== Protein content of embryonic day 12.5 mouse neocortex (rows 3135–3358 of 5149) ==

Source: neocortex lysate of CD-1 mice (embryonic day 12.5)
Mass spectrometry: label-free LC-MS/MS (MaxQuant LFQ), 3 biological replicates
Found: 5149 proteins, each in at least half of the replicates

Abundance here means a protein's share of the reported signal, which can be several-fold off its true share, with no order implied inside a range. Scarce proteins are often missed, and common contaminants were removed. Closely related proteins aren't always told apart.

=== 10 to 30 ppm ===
Acadvl – Very long-chain specific acyl-CoA dehydrogenase, mitochondrial [P50544]
Adgrl2 – Adhesion G protein-coupled receptor L2 [A0A0G2JFV3]
Afap1 – Actin filament-associated protein 1 [Q80YS6]
Agl – Glycogen debranching enzyme [F8VPN4]
Amer2 – APC membrane recruitment protein 2 [Q8CCJ4]
Ankmy2 – Ankyrin repeat and MYND domain-containing protein 2 [Q3TPE9]
Ankzf1 – tRNA endonuclease ANKZF1 [Q80UU1]
Arhgap18 – Rho GTPase-activating protein 18 [Q8K0Q5]
Arhgap21 – Rho GTPase-activating protein 21 [Q6DFV3]
Arid4b – AT-rich interactive domain-containing protein 4B [A2CG63]
Arrb2 – Beta-arrestin-2 [Q91YI4]
As3mt – Arsenite methyltransferase [Q91WU5]
Atg2b – Autophagy-related protein 2 homolog B [Q80XK6]
Atl2 – Atlastin-2 [Q6PA06]
Bacc1 – BPTF-associated chromatin complex component 1 [Q9DCT6]
Baiap2 – BAR/IMD domain-containing adapter protein 2 [Q8BKX1]
Bcan – Brevican core protein [Q61361]
Bckdha – 2-oxoisovalerate dehydrogenase subunit alpha, mitochondrial [P50136]
Bicd2 – Protein bicaudal D homolog 2 [Q921C5]
Bnip1 – Vesicle transport protein SEC20 [Q6QD59]
C2cd5 – C2 domain-containing protein 5 [Q7TPS5]
Camsap2 – Calmodulin-regulated spectrin-associated protein 2 [Q8C1B1]
Ccdc177 – Coiled-coil domain-containing protein 177 [Q3UHB8]
Ccnd2 – G1/S-specific cyclin-D2 [P30280]
Ccnk – Cyclin-K [O88874]
Cfap36 – Cilia- and flagella-associated protein 36 [Q8C6E0]
Cfb – Complement factor B [P04186]
Chmp3 – Charged multivesicular body protein 3 [Q9CQ10]
Cisd2 – CDGSH iron-sulfur domain-containing protein 2 [Q9CQB5]
Clk3 – Dual specificity protein kinase CLK3 [O35492]
Clpb – Mitochondrial disaggregase [Q60649]
Clptm1 – Putative lipid scramblase CLPTM1 [Q8VBZ3]
Cltb – Clathrin light chain B [Q6IRU5]
Cnn2 – Calponin-2 [Q08093]
Cnot2 – CCR4-NOT transcription complex subunit 2 [Q8C5L3]
Cnot6 – CCR4-NOT transcription complex subunit 6 [Q8K3P5]
Cpox – Oxygen-dependent coproporphyrinogen-III oxidase, mitochondrial [P36552]
Cpsf4 – Cleavage and polyadenylation specificity factor subunit 4 [Q8BQZ5]
Ctdspl2 – CTD small phosphatase-like protein 2 [Q8BG15]
Cth – Cystathionine gamma-lyase [Q8VCN5]
Ctnnd2 – Catenin delta-2 [O35927]
Cxxc1 – CXXC-type zinc finger protein 1 [Q9CWW7]
Dab2 – Disabled homolog 2 [P98078]
Dhx38 – Pre-mRNA-splicing factor ATP-dependent RNA helicase PRP16 [Q80X98]
Dnajc11 – DnaJ homolog subfamily C member 11 [Q5U458]
Dtd2 – D-aminoacyl-tRNA deacylase 2 [Q8BHA3]
Dvl2 – Segment polarity protein dishevelled homolog DVL-2 [Q60838]
Ehd3 – EH domain-containing protein 3 [Q9QXY6]
Ehd4 – EH domain-containing protein 4 [Q9EQP2]
Eif4e2 – Eukaryotic translation initiation factor 4E type 2 [Q8BMB3]
Elp5 – Elongator complex protein 5 [Q99L85]
Ergic3 – Endoplasmic reticulum-Golgi intermediate compartment protein 3 [Q9CQE7]
Exosc5 – Exosome complex component RRP46 [Q9CRA8]
Ezh2 – Histone-lysine N-methyltransferase EZH2 [Q61188]
Fam91a1 – Protein FAM91A1 [Q3UVG3]
Fbxo21 – F-box only protein 21 [Q8VDH1]
Fez1 – Fasciculation and elongation protein zeta-1 [Q8K0X8]
Fkbp9 – Peptidyl-prolyl cis-trans isomerase FKBP9 [Q9Z247]
Flot2 – Flotillin-2 [Q60634]
Fyttd1 – UAP56-interacting factor [Q91Z49]
Gabpb1 – GA-binding protein subunit beta-1 [Q00420]
Gbe1 – 1,4-alpha-glucan-branching enzyme [Q9D6Y9]
Gcat – 2-amino-3-ketobutyrate coenzyme A ligase, mitochondrial [O88986]
Gfm1 – Elongation factor G, mitochondrial [Q8K0D5]
Gga3 – ADP-ribosylation factor-binding protein GGA3 [Q8BMI3]
Gmeb2 – Glucocorticoid modulatory element-binding protein 2 [P58929]
Gnl2 – Nucleolar GTP-binding protein 2 [Q99LH1]
Gnl3l – Guanine nucleotide-binding protein-like 3-like protein [Q6PGG6]
Gnpat – Dihydroxyacetone phosphate acyltransferase [P98192]
Hecw1 – E3 ubiquitin-protein ligase HECW1 [Q8K4P8]
Hikeshi – Protein Hikeshi [Q9DD02]
Hmgcr – 3-hydroxy-3-methylglutaryl-coenzyme A reductase [Q01237]
Hsdl1 – Inactive hydroxysteroid dehydrogenase-like protein 1 [Q8BTX9]
Hypk – Huntingtin-interacting protein K [Q9CR41]
Ibtk – Inhibitor of Bruton tyrosine kinase [Q6ZPR6]
Id4 – DNA-binding protein inhibitor ID-4 [P41139]
Ikbkb – Inhibitor of nuclear factor kappa-B kinase subunit beta [O88351]
Inpp5f – Phosphatidylinositide phosphatase SAC2 [Q8CDA1]
Ints11 – Integrator complex subunit 11 [Q9CWS4]
Ints12 – Integrator complex subunit 12 [Q9D168]
Ints14 – Integrator complex subunit 14 [Q8R3P6]
Ipo13 – Importin-13 [Q8K0C1]
Ipo8 – Importin-8 [Q7TMY7]
Irf2bp2 – Interferon regulatory factor 2-binding protein 2 [E9Q1P8]
Isy1 – Pre-mRNA-splicing factor ISY1 homolog [Q69ZQ2]
Kbtbd4 – Kelch repeat and BTB domain-containing protein 4 [Q8R179]
Kifbp – KIF-binding protein [Q6ZPU9]
Kifc1 – Kinesin-like protein KIFC1 [Q9QWT9]
Kit – Mast/stem cell growth factor receptor Kit [P05532]
Kpna6 – Importin subunit alpha-7 [O35345]
Lemd2 – LEM domain-containing protein 2 [Q6DVA0]
Lgmn – Legumain [O89017]
Llph – Protein LLP homolog [Q9D945]
Lrrfip1 – Leucine-rich repeat flightless-interacting protein 1 [Q3UZ39]
Lsm1 – U6 snRNA-associated Sm-like protein LSm1 [Q8VC85]
Lum – Lumican [P51885]
Luzp1 – Leucine zipper protein 1 [Q8R4U7]
Map3k4 – Mitogen-activated protein kinase kinase kinase 4 [O08648]
Mapkapk2 – MAP kinase-activated protein kinase 2 [P49138]
Mark1 – Serine/threonine-protein kinase MARK1 [Q8VHJ5]
Med27 – Mediator of RNA polymerase II transcription subunit 27 [Q9DB40]
Men1 – Menin [O88559]
Mepce – 7SK snRNA methylphosphate capping enzyme [Q8K3A9]
Mkln1 – Muskelin [O89050]
Morf4l1 – Mortality factor 4-like protein 1 [A0A087WQB0]
Mrpl13 – Large ribosomal subunit protein uL13m [Q9D1P0]
Mrpl19 – Large ribosomal subunit protein bL19m [Q9D338]
Mrpl3 – Large ribosomal subunit protein uL3m [Q99N95]
Mrpl39 – Large ribosomal subunit protein mL39 [Q9JKF7]
Mrps34 – Small ribosomal subunit protein mS34 [Q9JIK9]
Msh3 – DNA mismatch repair protein Msh3 [P13705]
Mt2 – Metallothionein-2 [P02798]
Mtch1 – Mitochondrial carrier homolog 1 [Q791T5]
Mtfr1l – Mitochondrial fission regulator 1-like [Q9CWE0]
Mvk – Mevalonate kinase [Q9R008]
Naa40 – N-alpha-acetyltransferase 40 [Q8VE10]
Ncln – BOS complex subunit NCLN [Q8VCM8]
Ndufc2 – NADH dehydrogenase [ubiquinone] 1 subunit C2 [Q9CQ54]
Nelfa – Negative elongation factor A [Q8BG30]
Neurod2 – Neurogenic differentiation factor 2 [Q62414]
Nol11 – Nucleolar protein 11 [Q8BJW5]
Nop9 – Nucleolar protein 9 [Q8BMC4]
Npc2 – NPC intracellular cholesterol transporter 2 [Q9Z0J0]
Npl – N-acetylneuraminate lyase [Q9DCJ9]
Ntan1 – Protein N-terminal asparagine amidohydrolase [Q64311]
Nub1 – NEDD8 ultimate buster 1 [P54729]
Nudt16 – U8 snoRNA-decapping enzyme [Q6P3D0]
Nup43 – Nucleoporin Nup43 [P59235]
Orc2 – Origin recognition complex subunit 2 [Q60862]
Ostf1 – Osteoclast-stimulating factor 1 [Q62422]
Otud4 – OTU domain-containing protein 4 [B2RRE7]
Pacs2 – Phosphofurin acidic cluster sorting protein 2 [Q3V3Q7]
Paox – Peroxisomal N(1)-acetyl-spermine/spermidine oxidase [Q8C0L6]
Pcca – Propionyl-CoA carboxylase alpha chain, mitochondrial [Q91ZA3]
Pcf11 – Pre-mRNA cleavage complex 2 protein Pcf11 [G3X9Z4]
Pck2 – Phosphoenolpyruvate carboxykinase [GTP], mitochondrial [Q8BH04]
Pdk3 – [Pyruvate dehydrogenase (acetyl-transferring)] kinase isozyme 3, mitochondrial [Q922H2]
Phf10 – PHD finger protein 10 [Q9D8M7]
Pias4 – E3 SUMO-protein ligase PIAS4 [Q9JM05]
Pik3r1 – Phosphatidylinositol 3-kinase regulatory subunit alpha [P26450]
Pip4p2 – Type 2 phosphatidylinositol 4,5-bisphosphate 4-phosphatase [Q9CZX7]
Plcb3 – 1-phosphatidylinositol 4,5-bisphosphate phosphodiesterase beta-3 [P51432]
Plg – Plasminogen [P20918]
Ppa2 – Inorganic pyrophosphatase 2, mitochondrial [Q91VM9]
Ppm1b – Protein phosphatase 1B [Q99NF7]
Ppp1r2 – Protein phosphatase inhibitor 2 [Q9DCL8]
Ppp6r1 – Serine/threonine-protein phosphatase 6 regulatory subunit 1 [Q7TSI3]
Prpf18 – Pre-mRNA-splicing factor 18 [Q8BM39]
Prxl2a – Peroxiredoxin-like 2A [Q9CYH2]
Ptprd – Receptor-type tyrosine-protein phosphatase delta [Q64487]
Q3TQI7 – Splicing factor C9orf78 homolog
Rab12 – Ras-related protein Rab-12 [P35283]
Rab3gap2 – Rab3 GTPase-activating protein non-catalytic subunit [Q8BMG7]
Rabgef1 – Rab5 GDP/GTP exchange factor [Q9JM13]
Rabggtb – Geranylgeranyl transferase type-2 subunit beta [P53612]
Racgap1 – Rac GTPase-activating protein 1 [Q9WVM1]
Rap2b – Ras-related protein Rap-2b [P61226]
Rapgef2 – Rap guanine nucleotide exchange factor 2 [Q8CHG7]
Rcbtb2 – RCC1 and BTB domain-containing protein 2 [Q99LJ7]
Rdh11 – Retinol dehydrogenase 11 [Q9QYF1]
Rimoc1 – RAB7A-interacting MON1-CCZ1 complex subunit 1 [Q8BR90]
Rtf2 – Replication termination factor 2 [Q99K95]
Rtn1 – Reticulon-1 [Q8K0T0]
Sar1b – Small COPII coat GTPase SAR1B [Q9CQC9]
Sec62 – Translocation protein SEC62 [Q8BU14]
Sec63 – Translocation protein SEC63 homolog [Q8VHE0]
Serpini1 – Neuroserpin [O35684]
Sh2b1 – SH2B adapter protein 1 [Q91ZM2]
Sik3 – Serine/threonine-protein kinase SIK3 [Q6P4S6]
Sirt1 – NAD-dependent protein deacetylase sirtuin-1 [Q923E4]
Slc25a22 – Mitochondrial glutamate carrier 1 [Q9D6M3]
Slc4a1ap – Solute carrier family 4 (anion exchanger), member 1, adaptor protein [E9Q585]
Slit2 – Slit homolog 2 protein [Q9R1B9]
Smarcal1 – SWI/SNF-related matrix-associated actin-dependent regulator of chromatin subfamily A-like protein 1 [Q8BJL0]
Smc5 – Structural maintenance of chromosomes protein 5 [Q8CG46]
Smg1 – Serine/threonine-protein kinase SMG1 [Q8BKX6]
Smg6 – Telomerase-binding protein EST1A [P61406]
Smpd4 – Sphingomyelin phosphodiesterase 4 [A0A338P6S3]
Snca – Alpha-synuclein [O55042]
Sqstm1 – Sequestosome-1 [Q64337]
Steep1 – STING ER exit protein [Q8VDP2]
Stk3 – Serine/threonine-protein kinase 3 [Q9JI10]
Stx6 – Syntaxin-6 [Q9JKK1]
Taf10 – Transcription initiation factor TFIID subunit 10 [Q8K0H5]
Tbl1xr1 – F-box-like/WD repeat-containing protein TBL1XR1 [Q8BHJ5]
Tcf25 – Ribosome quality control complex subunit TCF25 [Q8R3L2]
Terf2 – Telomeric repeat-binding factor 2 [O35144]
Tfcp2 – Alpha-globin transcription factor CP2 [Q9ERA0]
Tgs1 – Trimethylguanosine synthase [Q923W1]
Thyn1 – Thymocyte nuclear protein 1 [Q91YJ3]
Tlk2 – Serine/threonine-protein kinase tousled-like 2 [O55047]
Tmed7 – Transmembrane emp24 domain-containing protein 7 [E9Q7G1]
Toe1 – Target of EGR1 protein 1 [Q9D2E2]
Tor1a – Torsin-1A [Q9ER39]
Tor1aip1 – Torsin-1A-interacting protein 1 [Q921T2]
Tor1aip2 – Torsin-1A-interacting protein 2, isoform IFRG15 [Q9ER81]
Trmt1l – tRNA (guanine(27)-N(2))-dimethyltransferase [A2RSY6]
Trp53i11 – Tumor protein p53-inducible protein 11 [Q4QQM4]
Ttc27 – Tetratricopeptide repeat protein 27 [Q8CD92]
Twf2 – Twinfilin-2 [Q9Z0P5]
Txn2 – Thioredoxin, mitochondrial [P97493]
Ubp1 – Upstream-binding protein 1 [Q811S7]
Ubxn6 – UBX domain-containing protein 6 [Q99PL6]
Ulk1 – Serine/threonine-protein kinase ULK1 [O70405]
Usf1 – Upstream stimulatory factor 1 [Q61069]
Utp18 – U3 small nucleolar RNA-associated protein 18 homolog [Q5SSI6]
Utp4 – U3 small nucleolar RNA-associated protein 4 homolog [Q8R2N2]
Vasp – Vasodilator-stimulated phosphoprotein [P70460]
Vma22 – Vacuolar ATPase assembly protein VMA22 [Q8VE99]
Vps13c – Intermembrane lipid transfer protein VPS13C [Q8BX70]
Wasf2 – Actin-binding protein WASF2 [Q8BH43]
Washc4 – WASH complex subunit 4 [Q3UMB9]
Wdr4 – tRNA (guanine-N(7)-)-methyltransferase non-catalytic subunit WDR4 [Q9EP82]
Wdr74 – WD repeat-containing protein 74 [Q8VCG3]
Wdr75 – WD repeat-containing protein 75 [Q3U821]
Wdr91 – WD repeat-containing protein 91 [Q7TMQ7]
Wrnip1 – ATPase WRNIP1 [Q91XU0]
Yipf4 – Protein YIPF4 [Q8C407]
Zgpat – Zinc finger CCCH-type with G patch domain-containing protein [Q8VDM1]
Znf24 – Zinc finger protein 24 [Q91VN1]
Znf330 – Zinc finger protein 330 [Q922H9]
Znf598 – E3 ubiquitin-protein ligase ZNF598 [Q80YR4]
Znf706 – Zinc finger protein 706 [Q9D115]
Znf830 – Zinc finger protein 830 [Q8R1N0]